Title: LOC100796791, Heat shock 70 kDa protein, mitochondrial in Glycine max

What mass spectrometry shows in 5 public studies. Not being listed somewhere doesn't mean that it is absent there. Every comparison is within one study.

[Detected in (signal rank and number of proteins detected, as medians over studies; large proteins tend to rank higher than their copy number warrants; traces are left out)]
* root  no. 880 of 5500 (1 study)
* leaf  no. 980 of 4500 (2 studies, 280 to 1700)
* alternative protein food  no. 1300 of 4300 (1 study)
* radicle  no. 1900 of 3100 (1 study)